== Pseudomonas aeruginosa asd (Aspartate-semialdehyde dehydrogenase) ==

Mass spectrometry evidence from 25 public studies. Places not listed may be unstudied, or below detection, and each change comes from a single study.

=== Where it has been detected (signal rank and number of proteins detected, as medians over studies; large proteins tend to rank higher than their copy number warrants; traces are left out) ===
pellicle biofilm	#200 of 1800 (1 study)
cultured cells (Pseudomonas aeruginosa with Pseudomonas phage WCHPA-P1)	#330 of 3400 (1 study)
cultured cells (Pseudomonas aeruginosa with Pseudomonas phage phiKZ)	#330 of 3000 (2 studies, 230 to 430)
cultured cells	#350 of 2500 (18 studies, middle half 300 to 430)
intracellular in epithelial cells (Pseudomonas aeruginosa with Homo sapiens)	#560 of 4200 (1 study)
cultured cells (Pseudomonas aeruginosa with Achromobacter xylosoxidans)	#580 of 840 (1 study)

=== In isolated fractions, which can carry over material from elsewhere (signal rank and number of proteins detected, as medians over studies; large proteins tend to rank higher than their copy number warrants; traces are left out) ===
cultured cells, culture medium	#87 of 440 (3 studies, 79 to 90)
cultured cells, soluble fraction	#250 of 2200 (1 study)
cultured cells, cell surface	#200 of 930 (1 study)
cultured cells, membranes	#660 of 3600 (1 study)

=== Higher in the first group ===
oxaborole-resistant mutant 10 vs wild type — Pseudomonas aeruginosa cultured in LB medium to early stationary phase — 1.7-fold (n=4)
oxaborole-resistant mutant 11 vs wild type — Pseudomonas aeruginosa cultured in LB medium to early stationary phase — 1.9-fold (n=4)
nutrient-replete growth vs 48 h nitrogen starvation — Pseudomonas aeruginosa UCBPP-PA14 cells in MOPS minimal medium — 1.9-fold (n=4)

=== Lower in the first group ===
carbenicillin (4 h) vs untreated 4 h control — Pseudomonas aeruginosa clinical isolate LESB58 grown in cation-adjusted Mueller-Hinton broth — 1.6-fold (n=4)